## Cavia porcellus GOT2, Aspartate aminotransferase

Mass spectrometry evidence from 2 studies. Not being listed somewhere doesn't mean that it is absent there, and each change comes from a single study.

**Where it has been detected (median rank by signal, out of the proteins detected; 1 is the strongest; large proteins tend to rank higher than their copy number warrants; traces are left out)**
retina | rank 73 of 6600 (1 study)
choroid | rank 120 of 6700 (1 study)
cochlea | rank 56 of 1300 (1 study)
sclera | rank 130 of 6100 (1 study)